## CTHT_0062240 (C-8 sterol isomerase), Chaetomium thermophilum [G0SE32]

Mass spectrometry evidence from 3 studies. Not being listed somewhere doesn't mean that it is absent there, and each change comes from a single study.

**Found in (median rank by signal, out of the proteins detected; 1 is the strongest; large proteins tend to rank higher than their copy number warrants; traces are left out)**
cultured cells	no. 760 of 5000 (1 study)
mycelium	no. 1500 of 3700 (1 study)

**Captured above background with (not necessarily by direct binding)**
anti-FLAG pull-downs from Chaetomium thermophilum membranes | SND3-TwinStrep/CCDC47-FLAG pull-down vs wild-type control pull-down | 2.9x (n=4)